Title: Compounds identified in a raw corn (Zea mays) ethanol extract by LC-MS/MS

Raw corn was extracted with ethanol and analysed by reversed-phase LC-MS/MS in positive ion mode. Metabolites were named by matching fragment spectra to reference libraries, which identifies only a fraction of the compounds present.

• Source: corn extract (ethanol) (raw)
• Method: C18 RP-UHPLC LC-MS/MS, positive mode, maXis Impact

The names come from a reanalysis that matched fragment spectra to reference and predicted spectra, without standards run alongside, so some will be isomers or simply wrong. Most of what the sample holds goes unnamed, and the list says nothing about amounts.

• Diferuloylputrescine
• Feruloylputrescine
• Glu-Tyr
• Tryptophan
• Tyrosine

Feruloylputrescine and diferuloylputrescine are hydroxycinnamic acid amides of the polyamine putrescine and are well known constituents of maize kernels. A dipeptide, Glu-Tyr, was also matched alongside free tryptophan and tyrosine.